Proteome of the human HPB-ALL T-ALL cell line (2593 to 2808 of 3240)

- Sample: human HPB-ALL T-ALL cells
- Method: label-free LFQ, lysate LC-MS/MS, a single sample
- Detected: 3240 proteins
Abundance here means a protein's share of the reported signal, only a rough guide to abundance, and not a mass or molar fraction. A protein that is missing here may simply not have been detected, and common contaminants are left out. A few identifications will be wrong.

| rank | gene | protein id | name | abundance (ppm) |
| --- | --- | --- | --- | --- |
| 2593 | BMI1/PCGF2 | P35226 | Polycomb complex protein BMI-1 | 14 |
| 2594 | TIMELESS | Q9UNS1 | Protein timeless homolog | 14 |
| 2595 | BPTF | Q12830 | Nucleosome-remodeling factor subunit BPTF | 14 |
| 2596 | PTGES2 | Q9H7Z7 | Prostaglandin E synthase 2 | 14 |
| 2597 | NDUFA2 | O43678 | NADH dehydrogenase [ubiquinone] 1 alpha subcomplex subunit 2 | 14 |
| 2598 | SURF6 | O75683 | Surfeit locus protein 6 | 14 |
| 2599 | OAS3 | Q9Y6K5 | 2'-5'-oligoadenylate synthase 3 | 14 |
| 2600 | RRP7A/RRP7BP | Q9Y3A4 | Ribosomal RNA-processing protein 7 homolog A | 14 |
| 2601 | NOC4L | Q9BVI4 | Nucleolar complex protein 4 homolog | 14 |
| 2602 | SFSWAP | Q12872 | Splicing factor, suppressor of white-apricot homolog | 14 |
| 2603 | VPS25 | Q9BRG1 | Vacuolar protein-sorting-associated protein 25 | 14 |
| 2604 | EIF1AD | Q8N9N8 | Probable RNA-binding protein EIF1AD | 14 |
| 2605 | RBM12B | Q8IXT5 | RNA-binding protein 12B | 14 |
| 2606 | CAMK2G | Q13555 | Calcium/calmodulin-dependent protein kinase type II subunit gamma | 14 |
| 2607 | SAP130 | Q9H0E3 | Histone deacetylase complex subunit SAP130 | 14 |
| 2608 | GLMN | Q92990 | Glomulin | 14 |
| 2609 | COMMD3 | Q9UBI1 | COMM domain-containing protein 3 | 14 |
| 2610 | RNF214 | Q8ND24 | RING finger protein 214 | 14 |
| 2611 | CORO1B | Q9BR76 | Coronin-1B | 14 |
| 2612 | IRAK4 | Q9NWZ3 | Interleukin-1 receptor-associated kinase 4 | 14 |
| 2613 | QRICH1 | Q2TAL8 | Transcriptional regulator QRICH1 | 14 |
| 2614 | CD38 | P28907 | ADP-ribosyl cyclase/cyclic ADP-ribose hydrolase 1 | 14 |
| 2615 | CYP51A1 | Q16850 | Lanosterol 14-alpha demethylase | 14 |
| 2616 | HMGCL | P35914 | Hydroxymethylglutaryl-CoA lyase, mitochondrial | 14 |
| 2617 | CDCA2 | Q69YH5 | Cell division cycle-associated protein 2 | 14 |
| 2618 | TRMT1L | Q7Z2T5 | tRNA (guanine(27)-N(2))-dimethyltransferase | 14 |
| 2619 | PAXBP1 | Q9Y5B6 | PAX3- and PAX7-binding protein 1 | 14 |
| 2620 | SUPV3L1 | Q8IYB8 | ATP-dependent RNA helicase SUPV3L1, mitochondrial | 14 |
| 2621 | PSMG4 | Q5JS54 | Proteasome assembly chaperone 4 | 14 |
| 2622 | SGPL1 | O95470 | Sphingosine-1-phosphate lyase 1 | 14 |
| 2623 | TIMM9 | Q9Y5J7 | Mitochondrial import inner membrane translocase subunit Tim9 | 14 |
| 2624 | ELOVL1 | Q9BW60 | Very long chain fatty acid elongase 1 | 14 |
| 2625 | ROCK1 | Q13464 | Rho-associated protein kinase 1 | 14 |
| 2626 | PDHX | O00330 | Pyruvate dehydrogenase protein X component, mitochondrial | 14 |
| 2627 | IKBKG | Q9Y6K9 | NF-kappa-B essential modulator | 14 |
| 2628 | MORC3 | Q14149 | MORC family CW-type zinc finger protein 3 | 14 |
| 2629 | PIK3R4 | Q99570 | Phosphoinositide 3-kinase regulatory subunit 4 | 14 |
| 2630 | SPAG7 | O75391 | Sperm-associated antigen 7 | 14 |
| 2631 | PLIN2 | Q99541 | Perilipin-2 | 14 |
| 2632 | MECP2 | P51608 | Methyl-CpG-binding protein 2 | 14 |
| 2633 | CHEK1 | O14757 | Serine/threonine-protein kinase Chk1 | 14 |
| 2634 | CPT2 | P23786 | Carnitine O-palmitoyltransferase 2, mitochondrial | 14 |
| 2635 | NOP16 | Q9Y3C1 | Nucleolar protein 16 | 14 |
| 2636 | MTA3 | Q9BTC8 | Metastasis-associated protein MTA3 | 14 |
| 2637 | LARP4B | Q92615 | La-related protein 4B | 14 |
| 2638 | BUD23 | O43709 | 18S rRNA (guanine-N(7))-methyltransferase | 14 |
| 2639 | PI4KA/PI4KAP2 | P42356 | Phosphatidylinositol 4-kinase alpha | 14 |
| 2640 | PTRHD1 | Q6GMV3 | Putative peptidyl-tRNA hydrolase PTRHD1 | 13 |
| 2641 | BRD1 | O95696 | Bromodomain-containing protein 1 | 13 |
| 2642 | SYAP1 | Q96A49 | Synapse-associated protein 1 | 13 |
| 2643 | TACO1 | Q9BSH4 | Translational activator of cytochrome c oxidase 1 | 13 |
| 2644 | MACF1 | Q9UPN3 | Microtubule-actin cross-linking factor 1, isoforms 1/2/3/4/5 | 13 |
| 2645 | ASH2L | Q9UBL3 | Set1/Ash2 histone methyltransferase complex subunit ASH2 | 13 |
| 2646 | GMNN | O75496 | Geminin | 13 |
| 2647 | SUMF2 | Q8NBJ7 | Inactive C-alpha-formylglycine-generating enzyme 2 | 13 |
| 2648 | SIGMAR1 | Q99720 | Sigma non-opioid intracellular receptor 1 | 13 |
| 2649 | EMC2 | Q15006 | ER membrane protein complex subunit 2 | 13 |
| 2650 | PPM1B | O75688 | Protein phosphatase 1B | 13 |
| 2651 | PSMG3 | Q9BT73 | Proteasome assembly chaperone 3 | 13 |
| 2652 | CPSF4/CPSF4L | O95639 | Cleavage and polyadenylation specificity factor subunit 4 | 13 |
| 2653 | DIP2B/DIP2A | Q9P265 | Disco-interacting protein 2 homolog B | 13 |
| 2654 | SAMD1 | Q6SPF0 | Sterile alpha motif domain-containing protein 1 | 13 |
| 2655 | STX4 | Q12846 | Syntaxin-4 | 13 |
| 2656 | GAK | O14976 | Cyclin-G-associated kinase | 13 |
| 2657 | NUF2 | Q9BZD4 | Kinetochore protein Nuf2 | 13 |
| 2658 | TIGAR | Q9NQ88 | Fructose-2,6-bisphosphatase TIGAR | 13 |
| 2659 | MYCBP2 | O75592 | E3 ubiquitin-protein ligase MYCBP2 | 13 |
| 2660 | SNAPIN | O95295 | SNARE-associated protein Snapin | 13 |
| 2661 | GTF2A1 | P52655 | Transcription initiation factor IIA subunit 1 | 13 |
| 2662 | TAF7 | Q15545 | Transcription initiation factor TFIID subunit 7 | 13 |
| 2663 | XRN1 | Q8IZH2 | 5'-3' exoribonuclease 1 | 13 |
| 2664 | IRF3 | Q14653 | Interferon regulatory factor 3 | 13 |
| 2665 | FLYWCH2/FLYWCH1 | Q96CP2 | FLYWCH family member 2 | 13 |
| 2666 | MMUT | P22033 | Methylmalonyl-CoA mutase, mitochondrial | 13 |
| 2667 | STK38 | Q15208 | Serine/threonine-protein kinase 38 | 13 |
| 2668 | ALAD | P13716 | Delta-aminolevulinic acid dehydratase | 13 |
| 2669 | RSBN1L | Q6PCB5 | Lysine-specific demethylase RSBN1L | 13 |
| 2670 | KDM3A | Q9Y4C1 | Lysine-specific demethylase 3A | 13 |
| 2671 | LTV1 | Q96GA3 | Protein LTV1 homolog | 13 |
| 2672 | NGDN | Q8NEJ9 | Neuroguidin | 13 |
| 2673 | RASSF2/RASSF4 | P50749 | Ras association domain-containing protein 2 | 13 |
| 2674 | SEC62 | Q99442 | Translocation protein SEC62 | 13 |
| 2675 | FNDC3A | Q9Y2H6 | Fibronectin type-III domain-containing protein 3A | 13 |
| 2676 | TJP2 | Q9UDY2 | Tight junction protein 2 | 13 |
| 2677 | TATDN1 | Q6P1N9 | Deoxyribonuclease TATDN1 | 13 |
| 2678 | ANKRD17 | O75179 | Ankyrin repeat domain-containing protein 17 | 13 |
| 2679 | BCKDHB | P21953 | 2-oxoisovalerate dehydrogenase subunit beta, mitochondrial | 13 |
| 2680 | GOLGB1 | Q14789 | Golgin subfamily B member 1 | 13 |
| 2681 | MMAB | Q96EY8 | Corrinoid adenosyltransferase MMAB | 13 |
| 2682 | COX17 | Q14061 | Cytochrome c oxidase copper chaperone | 13 |
| 2683 | FANCD2 | Q9BXW9 | Fanconi anemia group D2 protein | 13 |
| 2684 | TAF10 | Q12962 | Transcription initiation factor TFIID subunit 10 | 13 |
| 2685 | PANK4 | Q9NVE7 | 4'-phosphopantetheine phosphatase | 13 |
| 2686 | MPDU1 | O75352 | Mannose-P-dolichol utilization defect 1 protein | 13 |
| 2687 | ZNF830 | Q96NB3 | Zinc finger protein 830 | 13 |
| 2688 | RIOX2 | Q8IUF8 | Ribosomal oxygenase 2 | 13 |
| 2689 | IFT27 | Q9BW83 | Intraflagellar transport protein 27 homolog | 13 |
| 2690 | SMYD3 | Q9H7B4 | Histone-lysine N-methyltransferase SMYD3 | 13 |
| 2691 | HMOX2 | P30519 | Heme oxygenase 2 | 13 |
| 2692 | ZNFX1 | Q9P2E3 | NFX1-type zinc finger-containing protein 1 | 13 |
| 2693 | RNF181 | Q9P0P0 | E3 ubiquitin-protein ligase RNF181 | 13 |
| 2694 | GAS7 | O60861 | Growth arrest-specific protein 7 | 13 |
| 2695 | SEMA4D | Q92854 | Semaphorin-4D | 13 |
| 2696 | MRPL13 | Q9BYD1 | Large ribosomal subunit protein uL13m | 13 |
| 2697 | ANO6 | Q4KMQ2 | Anoctamin-6 | 13 |
| 2698 | HAUS7 | Q99871 | HAUS augmin-like complex subunit 7 | 13 |
| 2699 | DNAJC17 | Q9NVM6 | DnaJ homolog subfamily C member 17 | 13 |
| 2700 | MPHOSPH8 | Q99549 | M-phase phosphoprotein 8 | 13 |
| 2701 | IRF2BPL | Q9H1B7 | Probable E3 ubiquitin-protein ligase IRF2BPL | 13 |
| 2702 | TXN2 | Q99757 | Thioredoxin, mitochondrial | 12 |
| 2703 | GLCCI1 | Q86VQ1 | Glucocorticoid-induced transcript 1 protein | 12 |
| 2704 | MRPL16 | Q9NX20 | Large ribosomal subunit protein uL16m | 12 |
| 2705 | BABAM2 | Q9NXR7 | BRISC and BRCA1-A complex member 2 | 12 |
| 2706 | SNX27 | Q96L92 | Sorting nexin-27 | 12 |
| 2707 | FAHD2A | Q96GK7 | Oxaloacetate tautomerase FAHD2A, mitochondrial | 12 |
| 2708 | CCDC97 | Q96F63 | Coiled-coil domain-containing protein 97 | 12 |
| 2709 | EP300 | Q09472 | Histone acetyltransferase p300 | 12 |
| 2710 | SUGP1 | Q8IWZ8 | SURP and G-patch domain-containing protein 1 | 12 |
| 2711 | OTULIN | Q96BN8 | Ubiquitin thioesterase otulin | 12 |
| 2712 | TIMM23/TIMM23B | O14925 | Mitochondrial import inner membrane translocase subunit Tim23 | 12 |
| 2713 | SETD7 | Q8WTS6 | Histone-lysine N-methyltransferase SETD7 | 12 |
| 2714 | PDLIM5 | Q96HC4 | PDZ and LIM domain protein 5 | 12 |
| 2715 | GNS | P15586 | N-acetylglucosamine-6-sulfatase | 12 |
| 2716 | ORMDL3/ORMDL1 | Q8N138 | ORM1-like protein 3 | 12 |
| 2717 | YIPF3 | Q9GZM5 | Protein YIPF3 | 12 |
| 2718 | NCAPG2 | Q86XI2 | Condensin-2 complex subunit G2 | 12 |
| 2719 | MCAT | Q8IVS2 | Malonyl-CoA-acyl carrier protein transacylase, mitochondrial | 12 |
| 2720 | DHX33 | Q9H6R0 | ATP-dependent RNA helicase DHX33 | 12 |
| 2721 | ATXN3 | P54252 | Ataxin-3 | 12 |
| 2722 | HDHD5 | Q9BXW7 | Haloacid dehalogenase-like hydrolase domain-containing 5 | 12 |
| 2723 | SLC25A13 | Q9UJS0 | Electrogenic aspartate/glutamate antiporter SLC25A13, mitochondrial | 12 |
| 2724 | STRN3 | Q13033 | Striatin-3 | 12 |
| 2725 | SEC24A | O95486 | Protein transport protein Sec24A | 12 |
| 2726 | CCZ1/CCZ1B | P86791 | Vacuolar fusion protein CCZ1 homolog | 12 |
| 2727 | ARMC1 | Q9NVT9 | Armadillo repeat-containing protein 1 | 12 |
| 2728 | YME1L1 | Q96TA2 | ATP-dependent zinc metalloprotease YME1L1 | 12 |
| 2729 | INTS11 | Q5TA45 | Integrator complex subunit 11 | 12 |
| 2730 | INTS13 | Q9NVM9 | Integrator complex subunit 13 | 12 |
| 2731 | STEEP1 | Q9H5V9 | STING ER exit protein | 12 |
| 2732 | GTF2E1 | P29083 | General transcription factor IIE subunit 1 | 12 |
| 2733 | CETN2/CETN1 | P41208 | Centrin-2 | 12 |
| 2734 | SMAP2 | Q8WU79 | Stromal membrane-associated protein 2 | 12 |
| 2735 | TDP1 | Q9NUW8 | Tyrosyl-DNA phosphodiesterase 1 | 12 |
| 2736 | NCSTN | Q92542 | Nicastrin | 12 |
| 2737 | EIF4EBP2 | Q13542 | Eukaryotic translation initiation factor 4E-binding protein 2 | 12 |
| 2738 | WDR46 | O15213 | WD repeat-containing protein 46 | 12 |
| 2739 | ZNG1A/ZNG1B/ZNG1E/… | Q9BRT8 | Zinc-regulated GTPase metalloprotein activator 1A | 12 |
| 2740 | INTS7 | Q9NVH2 | Integrator complex subunit 7 | 12 |
| 2741 | LNPK | Q9C0E8 | Endoplasmic reticulum junction formation protein lunapark | 12 |
| 2742 | LRWD1 | Q9UFC0 | Leucine-rich repeat and WD repeat-containing protein 1 | 12 |
| 2743 | MRPS34 | P82930 | Small ribosomal subunit protein mS34 | 12 |
| 2744 | CENPU | Q71F23 | Centromere protein U | 12 |
| 2745 | PRKAB1 | Q9Y478 | 5'-AMP-activated protein kinase subunit beta-1 | 12 |
| 2746 | NMI | Q13287 | N-myc-interactor | 12 |
| 2747 | CLGN | O14967 | Calmegin | 12 |
| 2748 | CDC23 | Q9UJX2 | Cell division cycle protein 23 homolog | 12 |
| 2749 | NFXL1 | Q6ZNB6 | NF-X1-type zinc finger protein NFXL1 | 12 |
| 2750 | BCL7A/BCL7B | Q4VC05 | B-cell CLL/lymphoma 7 protein family member A | 12 |
| 2751 | RCCD1 | A6NED2 | RCC1 domain-containing protein 1 | 12 |
| 2752 | GOLT1B | Q9Y3E0 | Vesicle transport protein GOT1B | 12 |
| 2753 | DAP3 | P51398 | Small ribosomal subunit protein mS29 | 12 |
| 2754 | C5orf22 | Q49AR2 | UPF0489 protein C5orf22 | 12 |
| 2755 | HGS | O14964 | Hepatocyte growth factor-regulated tyrosine kinase substrate | 12 |
| 2756 | POP1 | Q99575 | Ribonucleases P/MRP protein subunit POP1 | 12 |
| 2757 | NDUFB4 | O95168 | NADH dehydrogenase [ubiquinone] 1 beta subcomplex subunit 4 | 12 |
| 2758 | MRPL54 | Q6P161 | Large ribosomal subunit protein mL54 | 12 |
| 2759 | SLC12A2 | P55011 | Solute carrier family 12 member 2 | 12 |
| 2760 | HTT | P42858 | Huntingtin | 12 |
| 2761 | TAF6 | P49848 | Transcription initiation factor TFIID subunit 6 | 12 |
| 2762 | KATNB1 | Q9BVA0 | Katanin p80 WD40 repeat-containing subunit B1 | 12 |
| 2763 | ARRB2 | P32121 | Beta-arrestin-2 | 12 |
| 2764 | PLS1 | Q14651 | Plastin-1 | 12 |
| 2765 | FAM98A | Q8NCA5 | Protein FAM98A | 12 |
| 2766 | CLPTM1 | O96005 | Putative lipid scramblase CLPTM1 | 12 |
| 2767 | RFTN1 | Q14699 | Raftlin | 12 |
| 2768 | SYNE2 | Q8WXH0 | Nesprin-2 | 12 |
| 2769 | MRPS5 | P82675 | Small ribosomal subunit protein uS5m | 11 |
| 2770 | LUC7L | Q9NQ29 | Putative RNA-binding protein Luc7-like 1 | 11 |
| 2771 | PLCL1/PLCL2 | Q15111 | Inactive phospholipase C-like protein 1 | 11 |
| 2772 | MICOS13 | Q5XKP0 | MICOS complex subunit MIC13 | 11 |
| 2773 | PNO1 | Q9NRX1 | RNA-binding protein PNO1 | 11 |
| 2774 | SHOC2 | Q9UQ13 | Leucine-rich repeat protein SHOC-2 | 11 |
| 2775 | NDUFV1 | P49821 | NADH dehydrogenase [ubiquinone] flavoprotein 1, mitochondrial | 11 |
| 2776 | TAF5 | Q15542 | Transcription initiation factor TFIID subunit 5 | 11 |
| 2777 | HSF1/HSF2/HSF4 | Q00613 | Heat shock factor protein 1 | 11 |
| 2778 | NDUFAF3 | Q9BU61 | NADH dehydrogenase [ubiquinone] 1 alpha subcomplex assembly factor 3 | 11 |
| 2779 | ZC3H13 | Q5T200 | Zinc finger CCCH domain-containing protein 13 | 11 |
| 2780 | MPI | P34949 | Mannose-6-phosphate isomerase | 11 |
| 2781 | SH3GL1/SH3GL2 | Q99961 | Endophilin-A2 | 11 |
| 2782 | SEPTIN8 | Q92599 | Septin-8 | 11 |
| 2783 | ALKBH5 | Q6P6C2 | RNA demethylase ALKBH5 | 11 |
| 2784 | CDC123 | O75794 | Translation initiation factor eIF2 assembly protein | 11 |
| 2785 | GYS1 | P13807 | Glycogen [starch] synthase, muscle | 11 |
| 2786 | SLBP | Q14493 | Histone RNA hairpin-binding protein | 11 |
| 2787 | RASA2 | Q15283 | Ras GTPase-activating protein 2 | 11 |
| 2788 | EMSY | Q7Z589 | BRCA2-interacting transcriptional repressor EMSY | 11 |
| 2789 | LAGE3 | Q14657 | EKC/KEOPS complex subunit LAGE3 | 11 |
| 2790 | MVD | P53602 | Diphosphomevalonate decarboxylase | 11 |
| 2791 | VCPIP1 | Q96JH7 | Deubiquitinating protein VCPIP1 | 11 |
| 2792 | TRIM56 | Q9BRZ2 | E3 ubiquitin-protein ligase TRIM56 | 11 |
| 2793 | WASHC2A/WASHC2C | Q641Q2 | WASH complex subunit 2A | 11 |
| 2794 | CNOT6L | Q96LI5 | CCR4-NOT transcription complex subunit 6-like | 11 |
| 2795 | ZNF280C/ZNF280D/ZNF280B | Q8ND82 | Zinc finger protein 280C | 11 |
| 2796 | TTK | P33981 | Dual specificity protein kinase TTK | 11 |
| 2797 | GBP1/GBP2 | P32455 | Guanylate-binding protein 1 | 11 |
| 2798 | ABRAXAS2 | Q15018 | BRISC complex subunit Abraxas 2 | 11 |
| 2799 | RPS4Y1 | P22090 | Small ribosomal subunit protein eS4, Y isoform 1 | 11 |
| 2800 | LSG1 | Q9H089 | Large subunit GTPase 1 homolog | 11 |
| 2801 | MAEA | Q7L5Y9 | E3 ubiquitin-protein transferase MAEA | 11 |
| 2802 | CEP97 | Q8IW35 | Centrosomal protein of 97 kDa | 11 |
| 2803 | CEP43 | O95684 | Centrosomal protein 43 | 11 |
| 2804 | OIP5 | O43482 | Protein Mis18-beta | 11 |
| 2805 | ZC3H7B | Q9UGR2 | Zinc finger CCCH domain-containing protein 7B | 11 |
| 2806 | RNF138 | Q8WVD3 | E3 ubiquitin-protein ligase RNF138 | 11 |
| 2807 | CDK12 | Q9NYV4 | Cyclin-dependent kinase 12 | 11 |
| 2808 | MND1 | Q9BWT6 | Meiotic nuclear division protein 1 homolog | 11 |